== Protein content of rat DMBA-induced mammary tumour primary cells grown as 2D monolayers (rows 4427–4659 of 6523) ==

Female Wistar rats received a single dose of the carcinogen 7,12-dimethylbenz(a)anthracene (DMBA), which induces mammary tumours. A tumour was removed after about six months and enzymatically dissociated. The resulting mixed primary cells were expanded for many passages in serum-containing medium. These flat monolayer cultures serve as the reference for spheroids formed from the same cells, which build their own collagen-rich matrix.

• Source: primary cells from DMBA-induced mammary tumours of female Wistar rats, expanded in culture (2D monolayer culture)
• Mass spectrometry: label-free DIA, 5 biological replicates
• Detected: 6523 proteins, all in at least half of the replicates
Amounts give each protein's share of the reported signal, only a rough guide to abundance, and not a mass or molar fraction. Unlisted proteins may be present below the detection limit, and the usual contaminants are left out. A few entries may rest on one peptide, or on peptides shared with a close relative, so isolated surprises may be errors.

Ccdc12: 16 ppm; Ubr2: 16 ppm; Aar2: 16 ppm; Ube2c: 16 ppm; Ndufa11: 16 ppm; Ugcg: 16 ppm; Timm21: 16 ppm; Ndufaf2: 16 ppm; Mtres1: 16 ppm; Eif2ak3: 16 ppm, seen in 4 of 5; Recql: 16 ppm; Mrpl44: 16 ppm.
Errfi1: 16 ppm; Nup107: 16 ppm; Nosip: 16 ppm; Thsd7a: 16 ppm; Dglucy: 16 ppm; Clec2d11/Clec2d6/Clec2d2/…: 16 ppm; Stat5b/Stat5a: 16 ppm; C2h1orf52: 16 ppm; Trim26: 16 ppm; LOC103694176: 16 ppm; Ltbp2: 16 ppm; Aass: 16 ppm.
Wrnip1: 16 ppm; Supt4h1: 16 ppm; Bicc1: 16 ppm; Top2a: 16 ppm; Rapgef1: 16 ppm; Bysl: 16 ppm; Slc39a13: 16 ppm; Vsig10: 16 ppm, seen in 4 of 5; Myl12b: 16 ppm; Pmf1: 16 ppm; Ralbp1: 16 ppm; Riox2: 16 ppm.
Kif3b: 16 ppm; Tmem231: 16 ppm; Decr2: 16 ppm; Ccnb1: 16 ppm; Dlgap5: 16 ppm; Fez2: 16 ppm; Cbx5: 16 ppm; Itfg1: 16 ppm; Lipt2: 16 ppm; Melk: 16 ppm; Pde4d: 16 ppm; Eogt: 16 ppm.
Acbd5: 16 ppm; Rab30: 16 ppm; Dido1: 16 ppm; Timm22: 16 ppm; Tex10: 16 ppm; Prpf38a: 16 ppm; Sap30bp: 16 ppm; Ndufaf3: 16 ppm; Pank3: 16 ppm; Exd2: 16 ppm; Tjap1: 16 ppm; Foxk2: 16 ppm.
Nmd3: 16 ppm; Ralgapb: 16 ppm; Cdc26: 16 ppm; Sec22a: 16 ppm; Nid1: 16 ppm; Aktip: 16 ppm; Dkc1: 16 ppm; Rcan1: 16 ppm; Ptar1: 16 ppm; Pigx: 16 ppm; Slc23a2: 16 ppm; Atg4b: 16 ppm.
Nt5dc1: 16 ppm; Fundc1: 16 ppm; Mrpl54: 16 ppm; Bcl9l: 16 ppm; Dhrs2: 16 ppm; Tubgcp3: 16 ppm; Dbr1: 16 ppm; Camsap2: 16 ppm; Flywch2: 16 ppm; Tm7sf3: 16 ppm; Ankh: 16 ppm; Cd14: 16 ppm.
Prim1: 16 ppm; Zdhhc5: 16 ppm; Ripk1: 16 ppm; Pnpla6: 16 ppm; Ngly1: 16 ppm; Cdk14: 16 ppm; Flot2: 16 ppm; Trir: 16 ppm; Slc31a1: 16 ppm; Gpr176: 16 ppm; Cog1: 16 ppm; Cryab: 16 ppm.
Haus6: 16 ppm; Ddx55: 16 ppm; Zfp385a: 16 ppm; Trmt5: 16 ppm; Tsc22d3: 16 ppm, seen in 4 of 5; Vps51: 16 ppm; Myo18a: 16 ppm; Oaf: 16 ppm; Arhgap29: 15 ppm; Stx3: 15 ppm; Msh2: 15 ppm; Pola1: 15 ppm.
Junb: 15 ppm; Erc1: 15 ppm; Rapgef2: 15 ppm; Polr2a: 15 ppm; Chrac1: 15 ppm; Frmd6: 15 ppm; Ftl1/Ripor2: 15 ppm; Rnaseh2b: 15 ppm; Pkig: 15 ppm; Sdk2: 15 ppm; Ptpn12: 15 ppm; Ankhd1: 15 ppm.
Slc37a3: 15 ppm; A1m: 15 ppm; Elovl1: 15 ppm; Slmap: 15 ppm; Hdac4: 15 ppm; Pten: 15 ppm; Vrk2: 15 ppm; Rbbp5: 15 ppm; Sin3a: 15 ppm; Ttc4: 15 ppm; Dram2: 15 ppm; Pop7: 15 ppm, seen in 4 of 5.
Epb41: 15 ppm; Cpne2: 15 ppm; Rab7b: 15 ppm; Maip1: 15 ppm; Tmem164: 15 ppm; Rnf170: 15 ppm; Prc1: 15 ppm; Ap1ar: 15 ppm; Fhl1: 15 ppm; Timm10b: 15 ppm; Slc44a1: 15 ppm; Tox4: 15 ppm.
Dcaf6: 15 ppm; Bop1: 15 ppm; Pecr: 15 ppm; Larp6: 15 ppm; Fam177a1: 15 ppm; Agpat3: 15 ppm; Cyfip2: 15 ppm; Mrps18a: 15 ppm; Bet1l: 15 ppm; Pik3r4: 15 ppm; Il1rl2: 15 ppm; Ric1: 15 ppm.
Lpgat1: 15 ppm; Safb2: 15 ppm, seen in 4 of 5; Borcs7: 15 ppm; Dusp12: 15 ppm; Jmjd6: 15 ppm; Rtn1: 15 ppm; Reep4: 15 ppm; Ell: 15 ppm; Mtif3: 15 ppm; Selenot: 15 ppm; Bnip2: 15 ppm; Slc37a4: 15 ppm.
Kifc1: 15 ppm; Gnl3: 15 ppm; Nfyc: 15 ppm; Golga1: 15 ppm; Stk25: 15 ppm; Nabp2: 15 ppm; Cars2: 15 ppm; Jmy: 15 ppm; Heatr6: 15 ppm; Smg9: 15 ppm; Irak1: 15 ppm; Bltp3a: 15 ppm.
Ntpcr: 15 ppm; Hdac7: 15 ppm; Fuctinin-3 (P80349): 15 ppm; Psen1: 15 ppm, seen in 4 of 5; Exosc7: 15 ppm; Dok1: 15 ppm; Rnase4: 15 ppm; Gbp4: 15 ppm; Tomm7: 15 ppm, seen in 4 of 5; Mtpap: 15 ppm; Kif3c: 15 ppm; Gpat4: 15 ppm.
Slc38a7: 15 ppm; Ccdc51: 15 ppm; Abcd1: 15 ppm; Slc15a4: 15 ppm; Atg9a: 15 ppm; Trim56: 15 ppm; Rabl3: 15 ppm; Smyd2: 15 ppm; Dcp1a: 15 ppm; Cic: 15 ppm; Xiap: 15 ppm; Ppil2: 15 ppm.
Tspan4: 15 ppm; Zc3h14: 15 ppm; Lrrc8a: 15 ppm; Exoc7: 15 ppm; Ltv1: 15 ppm; Dffa: 15 ppm; Trex1: 15 ppm; Bloc1s4: 15 ppm; Chst12: 15 ppm; Adgra2: 15 ppm; Anapc2: 15 ppm; Chpf: 15 ppm.
Ctc1: 15 ppm; Slc25a22: 15 ppm; Nbl1: 14 ppm; Mras: 14 ppm; Steap1: 14 ppm; Rhbdd1: 14 ppm; Ddx51: 14 ppm; Tle5: 14 ppm; Zzef1: 14 ppm; Tdrd3: 14 ppm; Dpy19l3: 14 ppm; Ttyh3: 14 ppm.
Tp53: 14 ppm; Itga2: 14 ppm; Spc25: 14 ppm; Rrp1b: 14 ppm; Gga2: 14 ppm.